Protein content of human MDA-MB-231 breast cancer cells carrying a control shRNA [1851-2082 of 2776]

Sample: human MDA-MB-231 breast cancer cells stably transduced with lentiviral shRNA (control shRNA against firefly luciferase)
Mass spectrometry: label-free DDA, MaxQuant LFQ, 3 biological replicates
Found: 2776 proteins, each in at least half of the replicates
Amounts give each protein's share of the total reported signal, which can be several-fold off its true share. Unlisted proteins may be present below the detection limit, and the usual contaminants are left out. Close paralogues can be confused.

| Rank | Gene | Protein name | Amount (ppm) |
| --- | --- | --- | --- |
| 1851 | MRPL49 | Large ribosomal subunit protein mL49 | 32 |
| 1852 | FAF1 | FAS-associated factor 1 | 32 |
| 1853 | GUSB | Beta-glucuronidase | 32 |
| 1854 | KPNA1/KPNA6/KPNA5 | Importin subunit alpha-5 | 32 |
| 1855 | EDIL3 | EGF-like repeat and discoidin I-like domain-containing protein 3 | 32 |
| 1856 | CAB39 | Calcium-binding protein 39 | 32 |
| 1857 | STAM | Signal transducing adapter molecule 1 | 32 |
| 1858 | USP10 | Ubiquitin carboxyl-terminal hydrolase 10 | 32 |
| 1859 | RFC5 | Replication factor C subunit 5 | 32 |
| 1860 | NDUFV2 | NADH dehydrogenase [ubiquinone] flavoprotein 2, mitochondrial | 32 |
| 1861 | PFDN4 | Prefoldin subunit 4 | 32 |
| 1862 | NUP58 | Nucleoporin p58/p45 | 32 |
| 1863 | PAPSS1 | Bifunctional 3'-phosphoadenosine 5'-phosphosulfate synthase 1 | 32 |
| 1864 | NNMT | Nicotinamide N-methyltransferase | 32 |
| 1865 | MAGT1 | Dolichyl-diphosphooligosaccharide--protein glycosyltransferase subunit MAGT1 | 32 |
| 1866 | NDUFV1 | NADH dehydrogenase [ubiquinone] flavoprotein 1, mitochondrial | 32 |
| 1867 | ADH5 | Alcohol dehydrogenase class-3 | 32 |
| 1868 | LARP4 | La-related protein 4 | 32 |
| 1869 | PCYT1A/PCYT1B | Choline-phosphate cytidylyltransferase A | 32 |
| 1870 | ILKAP | Integrin-linked kinase-associated serine/threonine phosphatase 2C | 31 |
| 1871 | TMEM214 | Transmembrane protein 214 | 31 |
| 1872 | TTLL12 | Tubulin--tyrosine ligase-like protein 12 | 31 |
| 1873 | NDUFA9 | NADH dehydrogenase [ubiquinone] 1 alpha subcomplex subunit 9, mitochondrial | 31 |
| 1874 | IWS1 | Protein IWS1 homolog | 31 |
| 1875 | SCAMP1 | Secretory carrier-associated membrane protein 1 | 31 |
| 1876 | MRPL44 | Large ribosomal subunit protein mL44 | 31 |
| 1877 | AQR | RNA helicase aquarius | 31 |
| 1878 | UBXN1 | UBX domain-containing protein 1 | 31 |
| 1879 | SCAF4 | SR-related and CTD-associated factor 4 | 31 |
| 1880 | BAG3 | BAG family molecular chaperone regulator 3 | 31 |
| 1881 | TMEM165 | Putative divalent cation/proton antiporter TMEM165 | 31 |
| 1882 | XAB2 | Pre-mRNA-splicing factor SYF1 | 31 |
| 1883 | ATL2 | Atlastin-2 | 31 |
| 1884 | FNDC3B | Fibronectin type III domain-containing protein 3B | 31 |
| 1885 | GALNT3 | Polypeptide N-acetylgalactosaminyltransferase 3 | 31 |
| 1886 | UBL5 | Ubiquitin-like protein 5 | 31 |
| 1887 | RBM15 | RNA-binding protein 15 | 31 |
| 1888 | POLE3 | DNA polymerase epsilon subunit 3 | 31 |
| 1889 | LCP1 | Plastin-2 | 30 |
| 1890 | ACACA | Acetyl-CoA carboxylase 1 | 30 |
| 1891 | PRRC2A | Protein PRRC2A | 30 |
| 1892 | SCARB2 | Lysosome membrane protein 2 | 30 |
| 1893 | TPP2 | Tripeptidyl-peptidase 2 | 30 |
| 1894 | WDR18 | WD repeat-containing protein 18 | 30 |
| 1895 | MCMBP | Mini-chromosome maintenance complex-binding protein | 30 |
| 1896 | CKS1B | Cyclin-dependent kinases regulatory subunit 1 | 30 |
| 1897 | MAP2K1 | Dual specificity mitogen-activated protein kinase kinase 1 | 30 |
| 1898 | AP3B1 | AP-3 complex subunit beta-1 | 30 |
| 1899 | GNA13 | Guanine nucleotide-binding protein subunit alpha-13 | 30 |
| 1900 | FIP1L1 | Pre-mRNA 3'-end-processing factor FIP1 | 30 |
| 1901 | UTP18 | U3 small nucleolar RNA-associated protein 18 homolog | 30 |
| 1902 | CCDC50 | Coiled-coil domain-containing protein 50 | 30 |
| 1903 | MRPL47 | Large ribosomal subunit protein uL29m | 30 |
| 1904 | CSTF1 | Cleavage stimulation factor subunit 1 | 30 |
| 1905 | PCK2 | Phosphoenolpyruvate carboxykinase [GTP], mitochondrial | 30 |
| 1906 | MAP1S | Microtubule-associated protein 1S | 30 |
| 1907 | SH3BGRL | Adapter SH3BGRL | 29 |
| 1908 | DIAPH3 | Protein diaphanous homolog 3 | 29 |
| 1909 | PNPO | Pyridoxine-5'-phosphate oxidase | 29 |
| 1910 | GADD45GIP1 | Large ribosomal subunit protein mL64 | 29 |
| 1911 | AP3D1 | AP-3 complex subunit delta-1 | 29 |
| 1912 | SMAP | Small acidic protein | 29 |
| 1913 | MMTAG2 | Multiple myeloma tumor-associated protein 2 | 29 |
| 1914 | MRPS25 | Small ribosomal subunit protein mS25 | 29 |
| 1915 | SCAMP2 | Secretory carrier-associated membrane protein 2 | 29 |
| 1916 | PEF1 | Peflin | 29 |
| 1917 | RRP15 | RRP15-like protein | 29 |
| 1918 | LRRFIP1 | Leucine-rich repeat flightless-interacting protein 1 | 29 |
| 1919 | POLR1E | DNA-directed RNA polymerase I subunit RPA49 | 29 |
| 1920 | HTATSF1 | 17S U2 SnRNP complex component HTATSF1 | 29 |
| 1921 | PLCB3 | 1-phosphatidylinositol 4,5-bisphosphate phosphodiesterase beta-3 | 29 |
| 1922 | MPST | 3-mercaptopyruvate sulfurtransferase | 29 |
| 1923 | LPP | Lipoma-preferred partner | 29 |
| 1924 | AKR1B1 | Aldo-keto reductase family 1 member B1 | 29 |
| 1925 | LACTB2 | Endoribonuclease LACTB2 | 29 |
| 1926 | RRP7A | Ribosomal RNA-processing protein 7 homolog A | 29 |
| 1927 | DDX19A/DDX19B | ATP-dependent RNA helicase DDX19A | 29 |
| 1928 | BCAP29 | B-cell receptor-associated protein 29 | 29 |
| 1929 | SMARCD2 | SWI/SNF-related matrix-associated actin-dependent regulator of chromatin subfamily D member 2 | 29 |
| 1930 | HIP1R | Huntingtin-interacting protein 1-related protein | 29 |
| 1931 | DPM1 | Dolichol-phosphate mannosyltransferase subunit 1 | 28 |
| 1932 | SSR1 | Translocon-associated protein subunit alpha | 28 |
| 1933 | MRPS18B | Small ribosomal subunit protein mS40 | 28 |
| 1934 | EIF2B3 | Translation initiation factor eIF2B subunit gamma | 28 |
| 1935 | COPS8 | COP9 signalosome complex subunit 8 | 28 |
| 1936 | PCNP | PEST proteolytic signal-containing nuclear protein | 28 |
| 1937 | MCCC1 | Methylcrotonoyl-CoA carboxylase subunit alpha, mitochondrial | 28 |
| 1938 | MYEF2 | Myelin expression factor 2 | 28 |
| 1939 | ITPA | Inosine triphosphate pyrophosphatase | 28 |
| 1940 | HNRNPLL | Heterogeneous nuclear ribonucleoprotein L-like | 28 |
| 1941 | SDAD1 | Protein SDA1 homolog | 28 |
| 1942 | EXOSC2 | Exosome complex component RRP4 | 28 |
| 1943 | CD81 | CD81 antigen | 28 |
| 1944 | LAMB1 | Laminin subunit beta-1 | 28 |
| 1945 | TMEM30A | Cell cycle control protein 50A | 28 |
| 1946 | GOLGA3 | Golgin subfamily A member 3 | 28 |
| 1947 | NDRG1 | Protein NDRG1 | 28 |
| 1948 | FKBP9 | Peptidyl-prolyl cis-trans isomerase FKBP9 | 28 |
| 1949 | HSPBP1 | Hsp70-binding protein 1 | 28 |
| 1950 | RPF2 | Ribosome production factor 2 homolog | 28 |
| 1951 | SH3GL1 | Endophilin-A2 | 28 |
| 1952 | EED | Polycomb protein EED | 28 |
| 1953 | GCA | Grancalcin | 28 |
| 1954 | NDUFA10 | NADH dehydrogenase [ubiquinone] 1 alpha subcomplex subunit 10, mitochondrial | 28 |
| 1955 | GATAD2B | Transcriptional repressor p66-beta | 28 |
| 1956 | RTF2 | Replication termination factor 2 | 28 |
| 1957 | HMGN1 | Non-histone chromosomal protein HMG-14 | 28 |
| 1958 | NUP85 | Nuclear pore complex protein Nup85 | 27 |
| 1959 | PPWD1 | Peptidylprolyl isomerase domain and WD repeat-containing protein 1 | 27 |
| 1960 | MRPS35 | Small ribosomal subunit protein mS35 | 27 |
| 1961 | NAA50 | N-alpha-acetyltransferase 50 | 27 |
| 1962 | PPP3R1 | Calcineurin subunit B type 1 | 27 |
| 1963 | DNAJC11 | DnaJ homolog subfamily C member 11 | 27 |
| 1964 | CCDC6 | Coiled-coil domain-containing protein 6 | 27 |
| 1965 | EXOSC1 | Exosome complex component CSL4 | 27 |
| 1966 | TRIP6 | Thyroid receptor-interacting protein 6 | 27 |
| 1967 | AAAS | Aladin | 27 |
| 1968 | STX5 | Syntaxin-5 | 27 |
| 1969 | MAFF | Transcription factor MafF | 27 |
| 1970 | VDAC3 | Non-selective voltage-gated ion channel VDAC3 | 27 |
| 1971 | MBD3 | Methyl-CpG-binding domain protein 3 | 27 |
| 1972 | SMARCA1 | SWI/SNF-related matrix-associated actin-dependent regulator of chromatin subfamily A member 1 | 27 |
| 1973 | SMARCB1 | SWI/SNF-related matrix-associated actin-dependent regulator of chromatin subfamily B member 1 | 27 |
| 1974 | MRPL50 | Large ribosomal subunit protein mL50 | 27 |
| 1975 | GOLGA2 | Golgin subfamily A member 2 | 27 |
| 1976 | NT5C3A | Cytosolic 5'-nucleotidase 3A | 27 |
| 1977 | ACSL5 | Long-chain-fatty-acid--CoA ligase 5 | 27 |
| 1978 | RUFY1 | RUN and FYVE domain-containing protein 1 | 27 |
| 1979 | WDR26 | WD repeat-containing protein 26 | 27 |
| 1980 | SCO1 | Protein SCO1 homolog, mitochondrial | 27 |
| 1981 | SPAG9 | C-Jun-amino-terminal kinase-interacting protein 4 | 27 |
| 1982 | ENPP1 | Ectonucleotide pyrophosphatase/phosphodiesterase family member 1 | 27 |
| 1983 | PPP1R10 | Serine/threonine-protein phosphatase 1 regulatory subunit 10 | 27 |
| 1984 | TNPO3 | Transportin-3 | 27 |
| 1985 | GOLIM4 | Golgi integral membrane protein 4 | 27 |
| 1986 | BAIAP2 | BAR/IMD domain-containing adapter protein 2 | 27 |
| 1987 | FAM98B | Protein FAM98B | 27 |
| 1988 | ARFIP1 | Arfaptin-1 | 27 |
| 1989 | ALG9 | Alpha-1,2-mannosyltransferase ALG9 | 26 |
| 1990 | BRD4 | Bromodomain-containing protein 4 | 26 |
| 1991 | SEPTIN10 | Septin-10 | 26 |
| 1992 | CHRAC1 | Chromatin accessibility complex protein 1 | 26 |
| 1993 | GBA1 | Lysosomal acid glucosylceramidase | 26 |
| 1994 | APEH | Acylamino-acid-releasing enzyme | 26 |
| 1995 | SVIL | Supervillin | 26 |
| 1996 | ATP6V1A | V-type proton ATPase catalytic subunit A | 26 |
| 1997 | RAP2B | Ras-related protein Rap-2b | 26 |
| 1998 | PACSIN3 | Protein kinase C and casein kinase substrate in neurons protein 3 | 26 |
| 1999 | CRNKL1 | Crooked neck-like protein 1 | 26 |
| 2000 | KIF14 | Kinesin-like protein KIF14 | 26 |
| 2001 | TMED4 | Transmembrane emp24 domain-containing protein 4 | 26 |
| 2002 | PHF6 | PHD finger protein 6 | 26 |
| 2003 | TFIP11 | Tuftelin-interacting protein 11 | 26 |
| 2004 | MXRA7 | Matrix-remodeling-associated protein 7 | 26 |
| 2005 | SLC7A1 | High affinity cationic amino acid transporter 1 | 26 |
| 2006 | TBCD | Tubulin-specific chaperone D | 26 |
| 2007 | THOP1 | Thimet oligopeptidase | 26 |
| 2008 | SARS2 | Serine--tRNA ligase, mitochondrial | 26 |
| 2009 | ZC3H4 | Zinc finger CCCH domain-containing protein 4 | 26 |
| 2010 | METAP1 | Methionine aminopeptidase 1 | 25 |
| 2011 | KIFBP | KIF-binding protein | 25 |
| 2012 | STX7 | Syntaxin-7 | 25 |
| 2013 | FTH1 | Ferritin heavy chain | 25 |
| 2014 | SERPINB1 | Leukocyte elastase inhibitor | 25 |
| 2015 | WRNIP1 | ATPase WRNIP1 | 25 |
| 2016 | BOLA2 | BolA-like protein 2 | 25 |
| 2017 | CLIC6/CLIC5 | Chloride intracellular channel protein 6 | 25 |
| 2018 | NDUFA12 | NADH dehydrogenase [ubiquinone] 1 alpha subcomplex subunit 12 | 25 |
| 2019 | CNPY4 | Protein canopy homolog 4 | 25 |
| 2020 | ZNF622 | Cytoplasmic 60S subunit biogenesis factor ZNF622 | 25 |
| 2021 | CREB1 | Cyclic AMP-responsive element-binding protein 1 | 25 |
| 2022 | SAP30BP | SAP30-binding protein | 25 |
| 2023 | ALG1 | Chitobiosyldiphosphodolichol beta-mannosyltransferase | 25 |
| 2024 | CELF1 | CUGBP Elav-like family member 1 | 25 |
| 2025 | CDKN2AIPNL | CDKN2AIP N-terminal-like protein | 25 |
| 2026 | FAHD2A/FAHD2B | Oxaloacetate tautomerase FAHD2A, mitochondrial | 25 |
| 2027 | PEPD | Xaa-Pro dipeptidase | 25 |
| 2028 | EMC7 | Endoplasmic reticulum membrane protein complex subunit 7 | 25 |
| 2029 | YTHDF3 | YTH domain-containing family protein 3 | 25 |
| 2030 | OSBP | Oxysterol-binding protein 1 | 25 |
| 2031 | BCAT2 | Branched-chain-amino-acid aminotransferase, mitochondrial | 25 |
| 2032 | RSRC2 | Arginine/serine-rich coiled-coil protein 2 | 25 |
| 2033 | MRPL38 | Large ribosomal subunit protein mL38 | 25 |
| 2034 | BAZ1A | Bromodomain adjacent to zinc finger domain protein 1A | 25 |
| 2035 | UBA3 | NEDD8-activating enzyme E1 catalytic subunit | 25 |
| 2036 | RAB3GAP1 | Rab3 GTPase-activating protein catalytic subunit | 25 |
| 2037 | MRPL16 | Large ribosomal subunit protein uL16m | 25 |
| 2038 | QDPR | Dihydropteridine reductase | 25 |
| 2039 | PTPA | Serine/threonine-protein phosphatase 2A activator | 25 |
| 2040 | UBE2S | Ubiquitin-conjugating enzyme E2 S | 25 |
| 2041 | PSPH | Phosphoserine phosphatase | 25 |
| 2042 | DDAH2 | Putative hydrolase DDAH2 | 25 |
| 2043 | SEC23B | Protein transport protein Sec23B | 25 |
| 2044 | NDUFS4 | NADH dehydrogenase [ubiquinone] iron-sulfur protein 4, mitochondrial | 25 |
| 2045 | AATF | Protein AATF | 25 |
| 2046 | PPP4R1 | Serine/threonine-protein phosphatase 4 regulatory subunit 1 | 25 |
| 2047 | ATP6V0D1 | V-type proton ATPase subunit d 1 | 25 |
| 2048 | JPT2 | Jupiter microtubule associated homolog 2 | 25 |
| 2049 | MICAL2 | [F-actin]-monooxygenase MICAL2 | 25 |
| 2050 | UMPS | Uridine 5'-monophosphate synthase | 25 |
| 2051 | DUSP12 | Dual specificity protein phosphatase 12 | 25 |
| 2052 | NUP54 | Nucleoporin p54 | 25 |
| 2053 | ATXN2 | Ataxin-2 | 25 |
| 2054 | PPP4R3A | Serine/threonine-protein phosphatase 4 regulatory subunit 3A | 25 |
| 2055 | TGOLN2 | Trans-Golgi network integral membrane protein 2 | 24 |
| 2056 | MRPS6 | Small ribosomal subunit protein bS6m | 24 |
| 2057 | ADPRS | ADP-ribosylhydrolase ARH3 | 24 |
| 2058 | EPB41L3 | Erythrocyte membrane protein band 4.1 like 3 | 24 |
| 2059 | GHITM | Growth hormone-inducible transmembrane protein | 24 |
| 2060 | RCOR1 | REST corepressor 1 | 24 |
| 2061 | SDCBP | Syntenin-1 | 24 |
| 2062 | MMUT | Methylmalonyl-CoA mutase, mitochondrial | 24 |
| 2063 | TRIR | Telomerase RNA component interacting RNase | 24 |
| 2064 | LLPH | Protein LLP homolog | 24 |
| 2065 | CBL | E3 ubiquitin-protein ligase CBL | 24 |
| 2066 | MRPL9 | Large ribosomal subunit protein bL9m | 24 |
| 2067 | NOL7 | U3 small nucleolar RNA-associated protein NOL7 | 24 |
| 2068 | UACA | Uveal autoantigen with coiled-coil domains and ankyrin repeats | 24 |
| 2069 | MAD1L1 | Mitotic spindle assembly checkpoint protein MAD1 | 24 |
| 2070 | PTK2 | Focal adhesion kinase 1 | 24 |
| 2071 | HSPA13 | Heat shock 70 kDa protein 13 | 24 |
| 2072 | IDE | Insulin-degrading enzyme | 24 |
| 2073 | MRPL28 | Large ribosomal subunit protein bL28m | 24 |
| 2074 | COL13A1 | Collagen alpha-1(XIII) chain | 24 |
| 2075 | ISY1 | Pre-mRNA-splicing factor ISY1 homolog | 24 |
| 2076 | SPTLC2 | Serine palmitoyltransferase 2 | 24 |
| 2077 | RAB3GAP2 | Rab3 GTPase-activating protein non-catalytic subunit | 24 |
| 2078 | LNPK | Endoplasmic reticulum junction formation protein lunapark | 24 |
| 2079 | MLKL | Mixed lineage kinase domain-like protein | 24 |
| 2080 | POR | NADPH--cytochrome P450 reductase | 24 |
| 2081 | TNS3 | Tensin-3 | 23 |
| 2082 | KIF2A | Kinesin-like protein KIF2A | 23 |